# RAD52-1 (DNA repair RAD52-like protein 1, mitochondrial), Arabidopsis thaliana

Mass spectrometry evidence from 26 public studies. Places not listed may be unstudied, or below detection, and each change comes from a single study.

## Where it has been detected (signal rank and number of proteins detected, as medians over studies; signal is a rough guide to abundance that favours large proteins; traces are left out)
  seed: rank 1900 of 7800 (1 study)
  cell suspension culture: rank 1700 of 4800 (1 study)
  cultured cells: rank 1700 of 3500 (3 studies, 1100 to 1700)
  mature pollen: rank 1800 of 3700 (1 study)
  leaf: rank 1900 of 3300 (2 studies, 1400 to 2300)
  whole plant: rank 3000 of 6500 (3 studies, 2000 to 3600)
  root: rank 3300 of 7600 (3 studies, 2800 to 4300)
  leaf epidermis (Arabidopsis thaliana with Fusarium graminearum): rank 2300 of 3600 (1 study)
  leaf epidermis: rank 2600 of 3700 (1 study)
  seedling: rank 3300 of 5400 (7 studies, 2100 to 3700)

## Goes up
  leaves of 28-day-old Arabidopsis thaliana plants | pNHP2 line vs wild type | 1.5x (n=3)
  seeds of Arabidopsis thaliana accession Cvi-0 vs seeds of Arabidopsis thaliana accession Col-0 | Cvi-0 vs Col-0, imbibed seeds, monosomal fraction | 3.5x (n=3)
  Arabidopsis thaliana Col-0 plants | carbon starvation vs control with carbon | 1.5x (n=4)
  Arabidopsis thaliana plants | carbon starvation vs control with carbon, in atg5 knockout | 1.8x (n=4)
  Arabidopsis thaliana plants | nitrogen starvation vs control with nitrogen, in atg5 knockout | 2.4x (n=4)
  Arabidopsis thaliana plants | carbon starvation vs control with carbon, in atg7 knockout | 1.9x (n=4)
  Arabidopsis thaliana plants | carbon starvation vs control with carbon, in atg8 nine-gene mutant | 2.3x (n=4)

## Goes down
  seeds of Arabidopsis thaliana accession Col-0 | imbibed (48 h) vs freshly harvested seeds, polysomal fraction | 4.5x (n=3)

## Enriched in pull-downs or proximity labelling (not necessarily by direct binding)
  anti-HA pull-downs from mitochondria purified from Arabidopsis thaliana | mtIF3-HA pull-down vs wild-type control pull-down | 5.8x (n=2)
  pull-downs with beads from nucleoplasmic protein extract of Arabidopsis thaliana | AtGRP7 RNA-bait pull-down vs empty beads | 3.2x (n=4)
  streptavidin pull-downs of mitochondria from Arabidopsis thaliana root cell cultures | MTF BirA mitochondrial pull-down vs wild-type control pull-down | 2.9x (n=3)
  mRACE affinity purifications from Arabidopsis thaliana root cultures | mRACE pull-down of MTF-labelled mitochondria vs wild-type negative control, root cultures | 3.4x (n=3)